# edf1 Endothelial differentiation-related factor 1 homolog, Danio rerio

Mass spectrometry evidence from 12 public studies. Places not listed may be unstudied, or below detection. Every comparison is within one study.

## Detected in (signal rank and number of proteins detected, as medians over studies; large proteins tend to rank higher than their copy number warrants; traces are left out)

- retina: rank 150 of 1300 (1 study)
- brain: rank 220 of 800 (1 study)
- larval trunk: rank 660 of 5700 (1 study)
- embryo: rank 980 of 5700 (2 studies, 860 to 1100)
- sperm: rank 980 of 4700 (1 study)
- heart atrium: rank 500 of 830 (1 study)
- atrium: rank 1600 of 5300 (1 study)
- ventricle: rank 1600 of 5000 (1 study)
- liver: rank 1700 of 5200 (1 study)
- larva: rank 1600 of 3700 (2 studies, 740 to 2400)
- PAC2 cells: rank 2900 of 6400 (1 study)

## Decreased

- zebrafish PAC2 embryonic cell line cultured cells; day 28 (late stationary phase) vs day 4 (early exponential phase): 1.8x (n=3)